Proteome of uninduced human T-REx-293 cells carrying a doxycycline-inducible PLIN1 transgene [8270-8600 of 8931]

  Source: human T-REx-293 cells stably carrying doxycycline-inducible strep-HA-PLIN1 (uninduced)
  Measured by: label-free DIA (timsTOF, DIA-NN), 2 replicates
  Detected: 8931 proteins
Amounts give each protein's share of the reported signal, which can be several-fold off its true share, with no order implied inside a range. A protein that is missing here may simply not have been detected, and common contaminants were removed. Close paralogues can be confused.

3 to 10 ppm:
  ABCC3 (ATP-binding cassette sub-family C member 3)
  ABCD4 (Lysosomal cobalamin transporter ABCD4)
  ABHD18 (Protein ABHD18)
  ACSL5 (Long-chain-fatty-acid--CoA ligase 5)
  ACVR1 (Activin receptor type-1)
  AEN (Apoptosis-enhancing nuclease)
  AGO4/AGO1 (Protein argonaute-4)
  AJUBA (LIM domain-containing protein ajuba)
  AKAP7 (A-kinase anchor protein 7 isoform gamma)
  ALDH1L2 (Mitochondrial 10-formyltetrahydrofolate dehydrogenase)
  ALG1L2 (Putative glycosyltransferase ALG1L2)
  ARAP2 (Arf-GAP with Rho-GAP domain, ANK repeat and PH domain-containing protein 2)
  ARAP3 (Arf-GAP with Rho-GAP domain, ANK repeat and PH domain-containing protein 3)
  ARHGAP28 (Rho GTPase-activating protein 28)
  ARHGEF28 (Rho guanine nucleotide exchange factor 28)
  ASXL1 (Polycomb group protein ASXL1)
  AUNIP (Aurora kinase A- and ninein-interacting protein)
  B4GALT3 (Beta-1,4-galactosyltransferase 3)
  BBS9 (Protein PTHB1)
  BCAR3 (Breast cancer anti-estrogen resistance protein 3)
  BICC1 (Protein bicaudal C homolog 1)
  BMP6 (Bone morphogenetic protein 6)
  C19orf44 (Uncharacterized protein C19orf44)
  C2CD3 (C2 domain-containing protein 3)
  C4orf54 (Uncharacterized protein C4orf54)
  CACNB3/CACNB2 (Voltage-dependent L-type calcium channel subunit beta-3)
  CAMKV (CaM kinase-like vesicle-associated protein)
  CAPG (Macrophage-capping protein)
  CARD19 (Caspase recruitment domain-containing protein 19)
  CARD8 (Caspase recruitment domain-containing protein 8)
  CASP10 (Caspase-10)
  CBFA2T2 (Protein CBFA2T2)
  CCDC32 (Coiled-coil domain-containing protein 32)
  CCDC85B (Coiled-coil domain-containing protein 85B)
  CCDC9B (Coiled-coil domain-containing protein 9B)
  CDC25B (M-phase inducer phosphatase 2)
  CDC42EP2 (Cdc42 effector protein 2)
  CDH6 (Cadherin-6)
  CDK18 (Cyclin-dependent kinase 18)
  CEP95 (Centrosomal protein of 95 kDa)
  CHCHD7 (Coiled-coil-helix-coiled-coil-helix domain-containing protein 7)
  CHST11 (Carbohydrate sulfotransferase 11)
  CKM (Creatine kinase M-type)
  CNEP1R1 (Nuclear envelope phosphatase-regulatory subunit 1)
  COA4 (Cytochrome c oxidase assembly factor 4 homolog, mitochondrial)
  COL4A1 (Collagen alpha-1(IV) chain)
  COX11 (Cytochrome c oxidase assembly protein COX11, mitochondrial)
  CPQ (Carboxypeptidase Q)
  CREB3L2 (Cyclic AMP-responsive element-binding protein 3-like protein 2)
  CRY1/CRY2 (Cryptochrome-1)
  CSPG4 (Chondroitin sulfate proteoglycan 4)
  CTC1 (CST complex subunit CTC1)
  CTSV (Cathepsin L2)
  CYP7B1 (Cytochrome P450 7B1)
  DCBLD1 (Discoidin, CUB and LCCL domain-containing protein 1)
  DCLK2 (Serine/threonine-protein kinase DCLK2)
  DENND3 (DENN domain-containing protein 3)
  DEPDC5 (GATOR1 complex protein DEPDC5)
  DHDH (Trans-1,2-dihydrobenzene-1,2-diol dehydrogenase)
  DLC1 (Rho GTPase-activating protein 7)
  DMRT3 (Doublesex- and mab-3-related transcription factor 3)
  DNAL1 (Dynein axonemal light chain 1)
  DOCK8 (Dedicator of cytokinesis protein 8)
  DPY19L4 (Probable C-mannosyltransferase DPY19L4)
  DTX2 (Probable E3 ubiquitin-protein ligase DTX2)
  DUS4L (tRNA-dihydrouridine(20a/20b) synthase [NAD(P)+]-like)
  DUSP9 (Dual specificity protein phosphatase 9)
  DYNC1I1 (Cytoplasmic dynein 1 intermediate chain 1)
  DYNLT2B (Dynein light chain Tctex-type protein 2B)
  E2F5 (Transcription factor E2F5)
  E4F1 (Transcription factor E4F1)
  EDEM1 (ER degradation-enhancing alpha-mannosidase-like protein 1)
  EDEM2 (ER degradation-enhancing alpha-mannosidase-like protein 2)
  EMP3 (Epithelial membrane protein 3)
  ENKD1 (Enkurin domain-containing protein 1)
  ENTPD5 (Nucleoside diphosphate phosphatase ENTPD5)
  EPS8L2 (Epidermal growth factor receptor kinase substrate 8-like protein 2)
  ESCO1 (N-acetyltransferase ESCO1)
  ETAA1 (Ewing's tumor-associated antigen 1)
  ETV6 (Transcription factor ETV6)
  EYA2 (Protein phosphatase EYA2)
  FAM117A (Protein FAM117A)
  FAM219A (Protein FAM219A)
  FAN1 (Fanconi-associated nuclease 1)
  FBXL15 (F-box/LRR-repeat protein 15)
  FBXL17 (F-box/LRR-repeat protein 17)
  FBXO33 (F-box only protein 33)
  FBXO6 (F-box only protein 6)
  FBXW7 (F-box/WD repeat-containing protein 7)
  FERMT1 (Fermitin family homolog 1)
  FGD1 (FYVE, RhoGEF and PH domain-containing protein 1)
  FHOD3 (FH1/FH2 domain-containing protein 3)
  FIZ1 (Flt3-interacting zinc finger protein 1)
  FLRT3 (Leucine-rich repeat transmembrane protein FLRT3)
  FMNL1 (Formin-like protein 1)
  FOXE1 (Forkhead box protein E1)
  FZD3 (Frizzled-3)
  GALNT6 (Polypeptide N-acetylgalactosaminyltransferase 6)
  GAS1 (Growth arrest-specific protein 1)
  GATA2 (Endothelial transcription factor GATA-2)
  GDPD3 (Lysophospholipase D GDPD3)
  GGACT (Gamma-glutamylaminecyclotransferase)
  GLUD2 (Glutamate dehydrogenase 2, mitochondrial)
  GMIP (GEM-interacting protein)
  GNG10 (Guanine nucleotide-binding protein G(I)/G(S)/G(O) subunit gamma-10)
  GNG4 (Guanine nucleotide-binding protein G(I)/G(S)/G(O) subunit gamma-4)
  GPRIN3 (G protein-regulated inducer of neurite outgrowth 3)
  GREB1L (GREB1-like protein)
  GSTM2 (Glutathione S-transferase Mu 2)
  GTF2IRD1 (General transcription factor II-I repeat domain-containing protein 1)
  GXYLT2 (Glucoside xylosyltransferase 2)
  HACD1 (Very-long-chain (3R)-3-hydroxyacyl-CoA dehydratase 1)
  HAPSTR1 (HUWE1-associated protein modifying stress responses 1)
  HDAC5 (Histone deacetylase 5)
  HEMGN (Hemogen)
  HIVEP1 (Zinc finger protein 40)
  HIVEP2 (Transcription factor HIVEP2)
  HOMER3 (Homer protein homolog 3)
  HOXD3 (Homeobox protein Hox-D3)
  HPS1 (BLOC-3 complex member HPS1)
  HROB (Homologous recombination OB-fold protein)
  IFFO2 (Intermediate filament family orphan 2)
  IFIH1 (Interferon-induced helicase C domain-containing protein 1)
  IFIT1 (Antiviral innate immune response effector IFIT1)
  IL6ST (Interleukin-6 receptor subunit beta)
  INAFM2 (Putative transmembrane protein INAFM2)
  INIP (SOSS complex subunit C)
  IPPK (Inositol-pentakisphosphate 2-kinase)
  IQSEC2 (IQ motif and SEC7 domain-containing protein 2)
  IRAK1BP1 (Interleukin-1 receptor-associated kinase 1-binding protein 1)
  ISG15 (Ubiquitin-like protein ISG15)
  ITGB1BP1 (Integrin beta-1-binding protein 1)
  JRKL (Jerky protein homolog-like)
  KAT6B (Histone acetyltransferase KAT6B)
  KCNQ5 (Potassium voltage-gated channel subfamily KQT member 5)
  KLF3 (Krueppel-like factor 3)
  KLF4 (Krueppel-like factor 4)
  KLF5 (Krueppel-like factor 5)
  KLHDC3 (Kelch domain-containing protein 3)
  KLHL8 (Kelch-like protein 8)
  KMT5C (Histone-lysine N-methyltransferase KMT5C)
  KPTN (KICSTOR complex protein kaptin)
  LENG9 (Leukocyte receptor cluster member 9)
  LIMK2 (LIM domain kinase 2)
  LOX (Protein-lysine 6-oxidase)
  LPIN3 (Phosphatidate phosphatase LPIN3)
  LPL (Lipoprotein lipase)
  LRP1 (Prolow-density lipoprotein receptor-related protein 1)
  LRP10 (Low-density lipoprotein receptor-related protein 10)
  LZTS3 (Leucine zipper putative tumor suppressor 3)
  MACC1 (Metastasis-associated in colon cancer protein 1)
  MAGEB1 (Melanoma-associated antigen B1)
  MAN1C1 (Mannosyl-oligosaccharide 1,2-alpha-mannosidase IC)
  MAPKAPK5 (MAP kinase-activated protein kinase 5)
  MARVELD3 (MARVEL domain-containing protein 3)
  MCOLN1 (Mucolipin-1)
  MDK (Midkine)
  MED21 (Mediator of RNA polymerase II transcription subunit 21)
  MEIS3P2 (Putative homeobox protein Meis3-like 2)
  MELTF (Melanotransferrin)
  MEX3C (RNA-binding E3 ubiquitin-protein ligase MEX3C)
  MICU3 (Calcium uptake protein 3, mitochondrial)
  MISP (Mitotic interactor and substrate of PLK1)
  MKNK2 (MAP kinase-interacting serine/threonine-protein kinase 2)
  MMAA (Methylmalonic aciduria type A protein, mitochondrial)
  MNT (Max-binding protein MNT)
  MPLKIP (M-phase-specific PLK1-interacting protein)
  MRNIP (MRN complex-interacting protein)
  MYNN (Myoneurin)
  NAGPA (N-acetylglucosamine-1-phosphodiester alpha-N-acetylglucosaminidase)
  NAT8L (N-acetylaspartate synthetase)
  NAT9 (Alpha/beta-tubulin-N-acetyltransferase 9)
  NBEAL1 (Neurobeachin-like protein 1)
  NDFIP2 (NEDD4 family-interacting protein 2)
  NDST2 (Bifunctional heparan sulfate N-deacetylase/N-sulfotransferase 2)
  NEK2 (Serine/threonine-protein kinase Nek2)
  NKX2-5 (Homeobox protein Nkx-2.5)
  NLRP2 (NACHT, LRR and PYD domains-containing protein 2)
  NMNAT3 (Nicotinamide/nicotinic acid mononucleotide adenylyltransferase 3)
  NMRK1 (Nicotinamide riboside kinase 1)
  NPRL2 (GATOR1 complex protein NPRL2)
  NR1H2 (Oxysterols receptor LXR-beta)
  NSUN3 (tRNA (cytosine(34)-C(5))-methyltransferase, mitochondrial)
  ODAD2 (Outer dynein arm-docking complex subunit 2)
  ODF2L (Protein BCAP)
  P3H2 (Prolyl 3-hydroxylase 2)
  PAIP2 (Polyadenylate-binding protein-interacting protein 2)
  PBX3 (Pre-B-cell leukemia transcription factor 3)
  PDIK1L (Serine/threonine-protein kinase PDIK1L)
  PDZD7 (PDZ domain-containing protein 7)
  PGM5 (Phosphoglucomutase-like protein 5)
  PHF19 (PHD finger protein 19)
  PIP4P2 (Type 2 phosphatidylinositol 4,5-bisphosphate 4-phosphatase)
  PITPNM1 (Membrane-associated phosphatidylinositol transfer protein 1)
  PLAG1 (Zinc finger protein PLAG1)
  PLEKHA8 (Pleckstrin homology domain-containing family A member 8)
  PLEKHM1 (Pleckstrin homology domain-containing family M member 1)
  PLEKHM3 (Pleckstrin homology domain-containing family M member 3)
  POLM (DNA-directed DNA/RNA polymerase mu)
  PPP1R14A (Protein phosphatase 1 regulatory subunit 14A)
  PPP2R5B (Serine/threonine-protein phosphatase 2A 56 kDa regulatory subunit beta isoform)
  PRIMPOL (DNA-directed primase/polymerase protein)
  PRKCE (Protein kinase C epsilon type)
  PRKCQ (Protein kinase C theta type)
  PROM1 (Prominin-1)
  PRR5 (Proline-rich protein 5)
  PSMG4 (Proteasome assembly chaperone 4)
  PUS10 (tRNA pseudouridine synthase Pus10)
  RAB30 (Ras-related protein Rab-30)
  RAD54L (DNA repair and recombination protein RAD54-like)
  RASEF (Ras and EF-hand domain-containing protein)
  RASSF1 (Ras association domain-containing protein 1)
  RBP7 (Retinoid-binding protein 7)
  RCOR2 (REST corepressor 2)
  RCSD1 (CapZ-interacting protein)
  RETREG2 (Reticulophagy regulator 2)
  RHPN2 (Rhophilin-2)
  RNF130 (E3 ubiquitin-protein ligase RNF130)
  RNF149 (E3 ubiquitin-protein ligase RNF149)
  RNF216 (E3 ubiquitin-protein ligase RNF216)
  S100A16 (Protein S100-A16)
  S100A6 (Protein S100-A6)
  SASH1 (SAM and SH3 domain-containing protein 1)
  SCMH1 (Polycomb protein SCMH1)
  SCOC (Short coiled-coil protein)
  SEMA3C (Semaphorin-3C)
  SEPSECS (O-phosphoseryl-tRNA(Sec) selenium transferase)
  SEPTIN5 (Septin-5)
  SERPINB5 (Serpin B5)
  SETD6 (N-lysine methyltransferase SETD6)
  SFMBT1 (Scm-like with four MBT domains protein 1)
  SFR1 (Swi5-dependent recombination DNA repair protein 1 homolog)
  SGMS2 (Phosphatidylcholine:ceramide cholinephosphotransferase 2)
  SHQ1 (Protein SHQ1 homolog)
  SIDT2 (SID1 transmembrane family member 2)
  SIM1 (Single-minded homolog 1)
  SIX5 (Homeobox protein SIX5)
  SKAP2 (Src kinase-associated phosphoprotein 2)
  SKIL (Ski-like protein)
  SLC25A37 (Mitoferrin-1)
  SLC25A38 (Mitochondrial glycine transporter)
  SLC29A3 (Equilibrative nucleoside transporter 3)
  SLC2A13 (Proton myo-inositol cotransporter)
  SLC30A4 (Probable proton-coupled zinc antiporter SLC30A4)
  SLC44A2 (Choline transporter-like protein 2)
  SLC52A2 (Solute carrier family 52, riboflavin transporter, member 2)
  SLC9A7 (Sodium/hydrogen exchanger 7)
  SLC9B2 (Sodium/hydrogen exchanger 9B2)
  SNRNP35 (U11/U12 small nuclear ribonucleoprotein 35 kDa protein)
  SNX33 (Sorting nexin-33)
  SP100 (Nuclear autoantigen Sp-100)
  SPRY2 (Protein sprouty homolog 2)
  SSBP2 (Single-stranded DNA-binding protein 2)
  ST3GAL2 (CMP-N-acetylneuraminate-beta-galactosamide-alpha-2,3-sialyltransferase 2)
  STK32C (Serine/threonine-protein kinase 32C)
  SULT1A3/SULT1A4 (Sulfotransferase 1A3)
  SYN2 (Synapsin-2)
  TAF1A (TATA box-binding protein-associated factor RNA polymerase I subunit A)
  TATDN2 (3'-5' RNA nuclease TATDN2)
  TBC1D30 (TBC1 domain family member 30)
  TBC1D8B (TBC1 domain family member 8B)
  TBX2 (T-box transcription factor TBX2)
  TCAIM (T-cell activation inhibitor, mitochondrial)
  TCEA2 (Transcription elongation factor A protein 2)
  TCF19 (Transcription factor 19)
  TCHP (Trichoplein keratin filament-binding protein)
  TEAD4 (Transcriptional enhancer factor TEF-3)
  TEDC2 (Tubulin epsilon and delta complex protein 2)
  TET1 (Methylcytosine dioxygenase TET1)
  TGFBR3 (Transforming growth factor beta receptor type 3)
  TIGD1 (Tigger transposable element-derived protein 1)
  TMCC1 (Transmembrane and coiled-coil domains protein 1)
  TMEM132A (Transmembrane protein 132A)
  TMEM208 (Transmembrane protein 208)
  TMEM62 (Transmembrane protein 62)
  TMTC4 (Protein O-mannosyl-transferase TMTC4)
  TNIP2 (TNFAIP3-interacting protein 2)
  TNS3 (Tensin-3)
  TPST2 (Protein-tyrosine sulfotransferase 2)
  TRAK2 (Trafficking kinesin-binding protein 2)
  TRIAP1 (TP53-regulated inhibitor of apoptosis 1)
  TRIM44 (Tripartite motif-containing protein 44)
  TRO (Trophinin)
  TRPM7 (Transient receptor potential cation channel subfamily M member 7)
  TSC22D3 (TSC22 domain family protein 3)
  TSPAN10 (Tetraspanin-10)
  TTC39B (Tetratricopeptide repeat protein 39B)
  TTLL5 (Tubulin polyglutamylase TTLL5)
  TXNDC11 (Thioredoxin domain-containing protein 11)
  UBE2Q2 (Ubiquitin-conjugating enzyme E2 Q2)
  VANGL2 (Vang-like protein 2)
  VASH1 (Tubulinyl-Tyr carboxypeptidase 1)
  VASN (Vasorin)
  VLDLR (Very low-density lipoprotein receptor)
  VPS54 (Vacuolar protein sorting-associated protein 54)
  WDR17 (WD repeat-containing protein 17)
  WWTR1 (WW domain-containing transcription regulator protein 1)
  YIPF1 (Protein YIPF1)
  ZBTB12 (Zinc finger and BTB domain-containing protein 12)
  ZBTB24 (Zinc finger and BTB domain-containing protein 24)
  ZBTB9 (Zinc finger and BTB domain-containing protein 9)
  ZC3H12A (Endoribonuclease ZC3H12A)
  ZCCHC12 (Zinc finger CCHC domain-containing protein 12)
  ZDHHC7 (Palmitoyltransferase ZDHHC7)
  ZDHHC8 (Palmitoyltransferase ZDHHC8)
  ZFPM1 (Zinc finger protein ZFPM1)
  ZNF107 (Zinc finger protein 107)
  ZNF174 (Zinc finger protein 174)
  ZNF22 (Zinc finger protein 22)
  ZNF227 (Zinc finger protein 227)
  ZNF263 (Zinc finger protein 263)
  ZNF274 (Neurotrophin receptor-interacting factor homolog)
  ZNF280B (Zinc finger protein 280B)
  ZNF280D (Zinc finger protein 280D)
  ZNF3 (Zinc finger protein 3)
  ZNF354A (Zinc finger protein 354A)
  ZNF358 (Zinc finger protein 358)
  ZNF417/ZNF587 (Zinc finger protein 417)
  ZNF45 (Zinc finger protein 45)
  ZNF544 (Zinc finger protein 544)
  ZNF595 (Zinc finger protein 595)
  ZNF614 (Zinc finger protein 614)
  ZNF670 (Zinc finger protein 670)
  ZNF692 (Zinc finger protein 692)
  ZNF7 (Zinc finger protein 7)
  ZNF773 (Zinc finger protein 773)
  ZNF776 (Zinc finger protein 776)
  ZNF875 (Zinc finger protein 875)
  ZNF91 (Zinc finger protein 91)
  ZSCAN29 (Zinc finger and SCAN domain-containing protein 29)
  ZSWIM6 (Zinc finger SWIM domain-containing protein 6)